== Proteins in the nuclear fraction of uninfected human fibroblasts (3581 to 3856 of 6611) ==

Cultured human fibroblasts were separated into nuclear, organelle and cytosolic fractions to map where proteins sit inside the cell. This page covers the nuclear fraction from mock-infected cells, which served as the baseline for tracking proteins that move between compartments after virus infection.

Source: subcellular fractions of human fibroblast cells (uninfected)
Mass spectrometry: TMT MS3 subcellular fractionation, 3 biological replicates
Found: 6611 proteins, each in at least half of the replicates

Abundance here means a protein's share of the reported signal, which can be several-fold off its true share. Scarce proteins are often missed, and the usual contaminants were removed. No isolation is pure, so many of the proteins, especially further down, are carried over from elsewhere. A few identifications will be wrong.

KCTD5: 60 ppm, usual location: cytoplasm and cytosol; BST1: 60 ppm, usual location: cell membrane; CEP128: 59 ppm, usual location: cytoplasm and cytoskeleton; ATP5IF1: 59 ppm, usual location: mitochondrion; PTPN9: 59 ppm, usual location: cytoplasm; ASCC2: 59 ppm, usual location: nucleus; DERA: 59 ppm, usual location: cytoplasm and cytoplasmic granule; BACH1: 59 ppm, usual location: nucleus; NDUFC2: 59 ppm, usual location: mitochondrion; LSM8: 59 ppm, usual location: nucleus; GCSH: 59 ppm, usual location: mitochondrion; CAV2: 59 ppm, usual location: nucleus and cytoplasm; PRCP: 59 ppm, usual location: lysosome; TENM3: 59 ppm, usual location: cell membrane and cell projection; EIF4ENIF1: 59 ppm, usual location: cytoplasm and p-body; FOXP4: 59 ppm, usual location: nucleus; ANAPC4: 59 ppm, usual location: nucleus.
LARP6: 59 ppm, usual location: cytoplasm and nucleus; RMDN2: 59 ppm, usual location: membrane and cytoplasm; UBE2V1: 59 ppm, usual location: nucleus; SLC20A2: 59 ppm, usual location: cell membrane and apical cell membrane; ATP6AP2: 59 ppm, usual location: endoplasmic reticulum and lysosome; VPS33B: 59 ppm, usual location: late endosome membrane and lysosome; PDZD8: 59 ppm, usual location: endoplasmic reticulum; MUL1: 59 ppm, usual location: mitochondrion and peroxisome; OXR1: 59 ppm, usual location: mitochondrion; SLC2A1: 59 ppm, usual location: cell membrane and melanosome; ALAS1: 59 ppm, usual location: mitochondrion; SHMT1: 59 ppm, usual location: cytoplasm; AURKA: 59 ppm, usual location: cytoplasm and cytoskeleton; CLTA: 59 ppm, usual location: cytoplasmic vesicle membrane and membrane; PRKRA: 59 ppm, usual location: cytoplasm and perinuclear region; COL16A1: 59 ppm, usual location: secreted and extracellular space; SNX4: 58 ppm, usual location: early endosome membrane.
DUS2: 58 ppm, usual location: cytoplasm and endoplasmic reticulum; STXBP5: 58 ppm, usual location: cytoplasm and cell membrane; OTUD4: 58 ppm, usual location: cytoplasm and nucleus; GID8: 58 ppm, usual location: cytoplasm and nucleus; NEK9: 58 ppm, usual location: cytoplasm and nucleus; FMNL1: 58 ppm, usual location: cytoplasm and cell membrane; SPINDOC: 58 ppm, usual location: nucleus and chromosome; VPS4A: 58 ppm, usual location: late endosome membrane and midbody; STX7: 58 ppm, usual location: early endosome membrane; LIN9: 58 ppm, usual location: nucleus and nucleoplasm; NECAP2: 58 ppm, usual location: cytoplasmic vesicle and clathrin-coated vesicle membrane; GTF2H3: 58 ppm, usual location: nucleus; PHF21A: 58 ppm, detected in 2 of 3, usual location: nucleus; TMEM87B: 58 ppm, usual location: Golgi; DHRS4: 58 ppm, usual location: peroxisome and nucleus; RSRC1: 58 ppm, usual location: nucleus and cytoplasm; CNPY4: 58 ppm, usual location: secreted.
CD46: 58 ppm, usual location: cytoplasmic vesicle and secretory vesicle; SRI: 58 ppm, usual location: cytoplasm and sarcoplasmic reticulum membrane; COPS8: 58 ppm, usual location: cytoplasm and nucleus; DDX28: 58 ppm, usual location: nucleus and mitochondrion; LSM14B: 58 ppm, usual location: cytoplasm and cytoplasmic ribonucleoprotein granule; MAP4K3: 58 ppm; URI1: 58 ppm, usual location: nucleus and cytoplasm; SPPL2A: 58 ppm, usual location: late endosome membrane and lysosome; VPS29: 58 ppm, usual location: cytoplasm and membrane; UBQLN2: 58 ppm, usual location: cytoplasm and nucleus; SRGAP2: 58 ppm, usual location: cell membrane and cell projection; MGAT1: 58 ppm, usual location: Golgi and cytoplasm; SGSH: 58 ppm, usual location: lysosome; EIF2B2: 58 ppm, usual location: cytoplasm and cytosol; INPP5A: 58 ppm, usual location: cell membrane and cell projection; TFAP2A: 58 ppm, usual location: nucleus; BCKDK: 58 ppm, usual location: mitochondrion.
GRAMD2B: 58 ppm; SAP30: 58 ppm, usual location: nucleus; MPDZ: 57 ppm, usual location: cell membrane and apical cell membrane; CBLL1: 57 ppm, usual location: nucleus and nucleoplasm; TMEM263: 57 ppm, usual location: membrane; ZFPL1: 57 ppm, usual location: Golgi; ENPP2: 57 ppm, usual location: secreted; REEP3: 57 ppm, usual location: endoplasmic reticulum; ZNF622: 57 ppm, usual location: cytoplasm and nucleus; ADAM17: 57 ppm, usual location: cell membrane; RAB22A: 57 ppm, usual location: endosome membrane and cell membrane; RAB2A: 57 ppm, usual location: endoplasmic reticulum and melanosome; FAM118B: 57 ppm, usual location: nucleus and cajal body; RAB3A: 57 ppm, usual location: cytoplasm and cytosol; ZFX: 57 ppm, usual location: nucleus; GSDME: 57 ppm, usual location: cell membrane and cytoplasm; COG6: 57 ppm, usual location: Golgi.
PHF1: 57 ppm, usual location: nucleus and cytoplasm; DSEL: 57 ppm, usual location: membrane; STARD13: 57 ppm, usual location: cytoplasm and membrane; MTMR2: 57 ppm, usual location: cytoplasm and early endosome membrane; RNF114: 57 ppm, usual location: cytoplasm and nucleus; XPO7: 57 ppm, usual location: cytoplasm and nucleus; CERS2: 57 ppm, usual location: endoplasmic reticulum; CENPU: 57 ppm, detected in 2 of 3, usual location: cytoplasm and nucleus; FUT8: 57 ppm, usual location: Golgi; TAF6L: 57 ppm, usual location: nucleus; PRPS2: 57 ppm; DMD: 57 ppm, usual location: cell membrane and sarcolemma; CPQ: 57 ppm, usual location: endoplasmic reticulum and Golgi; PIGG: 57 ppm, usual location: endoplasmic reticulum; TP53: 57 ppm, usual location: cytoplasm and nucleus; NGDN: 57 ppm, usual location: nucleus and nucleolus; ENY2: 57 ppm, usual location: nucleus and nucleoplasm.
NHSL3: 57 ppm; MAFF: 57 ppm, usual location: nucleus; VTA1: 57 ppm, usual location: cytoplasm and endosome membrane; FBH1: 57 ppm, usual location: nucleus and chromosome; GTF3C6: 57 ppm, usual location: nucleus; S100A13: 56 ppm, usual location: cytoplasm and secreted; BUB1B: 56 ppm, usual location: cytoplasm and nucleus; MRPL10: 56 ppm, usual location: mitochondrion; UBXN1: 56 ppm, usual location: cytoplasm; THEM6: 56 ppm, usual location: secreted; TUT1: 56 ppm, usual location: nucleus and nucleolus; DIP2A: 56 ppm, usual location: cell membrane and mitochondrion; EFHD2: 56 ppm, usual location: membrane raft; SNX8: 56 ppm, usual location: early endosome membrane; TPST1: 56 ppm, usual location: Golgi; CNPY3: 56 ppm, usual location: endoplasmic reticulum; ADAM12: 56 ppm, usual location: cell membrane and secreted.
VAMP7: 56 ppm, usual location: cytoplasmic vesicle and secretory vesicle membrane; ECSIT: 56 ppm, usual location: cytoplasm and nucleus; PEX3: 56 ppm, usual location: peroxisome; PPP2R5E: 56 ppm, usual location: cytoplasm; OCC1: 56 ppm; DDAH1: 56 ppm; WASH2P: 56 ppm, usual location: early endosome membrane and recycling endosome membrane; DR1: 56 ppm, usual location: nucleus; MRPS6: 56 ppm, usual location: mitochondrion; AMFR: 56 ppm, usual location: endoplasmic reticulum; LANCL2: 56 ppm, usual location: nucleus and cytoplasm; CARD19: 56 ppm, usual location: nucleus and endoplasmic reticulum; ZNF592: 56 ppm, usual location: nucleus; FHIP2A: 56 ppm; RPTOR: 56 ppm, usual location: lysosome and cytoplasm; CENPQ: 56 ppm, usual location: nucleus and chromosome; SNX14: 56 ppm, usual location: lysosome and late endosome membrane.
PLCH1: 56 ppm, usual location: cytoplasm and membrane; MMP2: 56 ppm, usual location: secreted and extracellular space; SAMD4A: 56 ppm, usual location: cytoplasm and cell projection; HSBP1: 56 ppm, usual location: nucleus; CEP44: 56 ppm, usual location: cytoplasm and cytoskeleton; MASTL: 56 ppm, usual location: cytoplasm and cytoskeleton; UBA3: 56 ppm; PPP4R1: 56 ppm; TRIM26: 56 ppm, usual location: cytoplasm and nucleus; CCDC186: 55 ppm; GLA: 55 ppm, usual location: lysosome; SEMA5A: 55 ppm, usual location: membrane; USP3: 55 ppm, usual location: nucleus and cytoplasm; SNRPD1: 55 ppm, usual location: cytoplasm and cytosol; KCNN2: 55 ppm, usual location: membrane and cytoplasm; DCPS: 55 ppm, usual location: cytoplasm and nucleus; RAD54L2: 55 ppm, usual location: nucleus.
PLPBP: 55 ppm; ARMC1: 55 ppm, usual location: cytoplasm and mitochondrion; ATP6V1H: 55 ppm, usual location: cytoplasmic vesicle and clathrin-coated vesicle membrane; MRPL23: 55 ppm, usual location: mitochondrion; MKRN2: 55 ppm, usual location: cytoplasm and nucleus; PMS1: 55 ppm, usual location: nucleus; DCTN3: 55 ppm, usual location: cytoplasm and cytoskeleton; NDUFB6: 55 ppm, usual location: mitochondrion; TMOD2: 55 ppm, usual location: cytoplasm and cytoskeleton; PTMS: 55 ppm; RAD54B: 55 ppm, usual location: nucleus; YKT6: 55 ppm, usual location: cytoplasm and cytosol; PPP2R5C: 55 ppm, usual location: nucleus and chromosome; ZNF22: 55 ppm, usual location: nucleus; ABI2: 55 ppm, usual location: cytoplasm and nucleus; TRMU: 55 ppm, usual location: mitochondrion; DRG2: 55 ppm, usual location: nucleus and cytoplasm.
VPS36: 55 ppm, usual location: cytoplasm and endosome; CDCA3: 55 ppm, usual location: cytoplasm and cytosol; TATDN1: 55 ppm, usual location: nucleus; SALL1: 55 ppm, usual location: nucleus; ARMC10: 55 ppm, usual location: endoplasmic reticulum and mitochondrion; TST: 55 ppm, usual location: mitochondrion; ATP13A3: 55 ppm, usual location: recycling endosome membrane and early endosome membrane; ANAPC10: 55 ppm; MARK3: 54 ppm, usual location: cell membrane and cell projection; NIT2: 54 ppm, usual location: cytoplasm; MFF: 54 ppm, usual location: mitochondrion and peroxisome; NTN4: 54 ppm, usual location: secreted and extracellular space; JPT2: 54 ppm, usual location: cytoplasm and nucleus; CC2D1B: 54 ppm, usual location: nucleus; LIN54: 54 ppm, usual location: nucleus; CDC7: 54 ppm, usual location: nucleus; PHF20L1: 54 ppm, usual location: nucleus.
GALNS: 54 ppm, usual location: lysosome; MTIF3: 54 ppm, usual location: mitochondrion; RBM23: 54 ppm, usual location: nucleus; C11orf68: 54 ppm; TDRD3: 54 ppm, usual location: cytoplasm and nucleus; RMND1: 54 ppm, usual location: mitochondrion; SMAD2: 54 ppm, usual location: cytoplasm and nucleus; LAMP1: 54 ppm, usual location: lysosome and endosome membrane; PPIL3: 54 ppm; ZNF106: 54 ppm, usual location: nucleus and nucleolus; ARHGEF18: 54 ppm, usual location: cytoplasm and cytoskeleton; MYO19: 54 ppm, usual location: mitochondrion and cytoplasm; KCTD10: 54 ppm, usual location: nucleus; CD55: 54 ppm, usual location: cell membrane and secreted; ALG1: 54 ppm, usual location: endoplasmic reticulum; DDAH2: 54 ppm, usual location: cytoplasm and mitochondrion; TUT4: 54 ppm, usual location: nucleus and cytoplasm.
RIC8A: 54 ppm, usual location: cytoplasm and cell cortex; RPP38: 54 ppm, usual location: nucleus and nucleolus; HYCC1: 54 ppm, usual location: cytoplasm and cytosol; BCKDHA: 54 ppm, usual location: mitochondrion; POP4: 54 ppm, usual location: nucleus and nucleolus; TIMELESS: 54 ppm, usual location: nucleus and chromosome; NDUFA5: 54 ppm, usual location: mitochondrion; ATF2: 54 ppm, usual location: nucleus and cytoplasm; NID1: 54 ppm, usual location: secreted and extracellular space; TIMP3: 54 ppm, usual location: secreted and extracellular space; PHF23: 54 ppm, usual location: nucleus and cytoplasm; SLC30A1: 54 ppm, usual location: cell membrane and basolateral cell membrane; UBE2L3: 54 ppm, usual location: nucleus and cytoplasm; LENG1: 54 ppm; SEPTIN5: 53 ppm, usual location: cytoplasm and cytoskeleton; UQCRQ: 53 ppm, usual location: mitochondrion; PLA2G4A: 53 ppm, usual location: cytoplasm and Golgi.
WWP2: 53 ppm, usual location: nucleus; PPP3CA: 53 ppm, usual location: cytoplasm and cell membrane; SP140L: 53 ppm; GPAT4: 53 ppm, usual location: endoplasmic reticulum; KCTD15: 53 ppm, usual location: nucleus; PPP2R3A: 53 ppm; PCDH18: 53 ppm, usual location: cell membrane; AHCYL1: 53 ppm, usual location: endoplasmic reticulum and cytoplasm; LRCH4: 53 ppm, usual location: cell membrane; VAC14: 53 ppm, usual location: endosome membrane and microsome membrane; HAX1: 53 ppm, usual location: mitochondrion and endoplasmic reticulum; TRIM5: 53 ppm, usual location: cytoplasm and nucleus; TYMS: 53 ppm, usual location: nucleus and cytoplasm; B3GLCT: 53 ppm, usual location: endoplasmic reticulum; NFU1: 53 ppm, usual location: mitochondrion and cytoplasm; HEXIM1: 53 ppm, usual location: nucleus and cytoplasm; NSD1: 53 ppm, usual location: nucleus and chromosome.
TOLLIP: 53 ppm, usual location: cytoplasm and endosome; RPS6KA3: 53 ppm, usual location: nucleus and cytoplasm; RRM2: 53 ppm, usual location: cytoplasm and nucleus; MRGBP: 53 ppm, usual location: nucleus; HTRA1: 53 ppm, usual location: cell membrane and secreted; BICD1: 53 ppm, usual location: Golgi; RBL1: 53 ppm, usual location: nucleus; REXO2: 53 ppm, usual location: mitochondrion and cytoplasm; GOSR1: 53 ppm, usual location: Golgi; XYLT1: 52 ppm, usual location: Golgi and secreted; NME3: 52 ppm, usual location: mitochondrion and cytoplasm; LSM14A: 52 ppm, usual location: cytoplasm and p-body; CAMSAP1: 52 ppm, usual location: cytoplasm and cytoskeleton; TIMP1: 52 ppm, usual location: secreted; MTRES1: 52 ppm, usual location: mitochondrion; KAT8: 52 ppm, usual location: nucleus and chromosome; VEZT: 52 ppm, usual location: cell membrane and cell projection.
PPME1: 52 ppm; TBK1: 52 ppm, usual location: cytoplasm; TOR1B: 52 ppm, usual location: endoplasmic reticulum and nucleus; SECISBP2L: 52 ppm; MCRS1: 52 ppm, usual location: nucleus and nucleolus; ACSF3: 52 ppm, usual location: mitochondrion; DFFA: 52 ppm, usual location: cytoplasm; PIN1: 52 ppm, usual location: nucleus and cytoplasm; PLCD3: 52 ppm, usual location: membrane and cytoplasm; NUDT9: 52 ppm, usual location: mitochondrion; CUSTOS: 52 ppm, usual location: nucleus; TBC1D4: 52 ppm, usual location: cytoplasm; PLEKHA2: 52 ppm, usual location: cytoplasm and cell membrane; NAV2: 52 ppm, usual location: nucleus; GTPBP1: 52 ppm, usual location: cytoplasm; SDE2: 52 ppm, usual location: nucleus and cytoplasm; NIPSNAP2: 52 ppm, usual location: mitochondrion.
TTC4: 52 ppm, usual location: nucleus and nucleoplasm; RUFY2: 52 ppm, usual location: nucleus; MED22: 52 ppm, usual location: nucleus; PLEKHA5: 52 ppm, usual location: cytoplasm.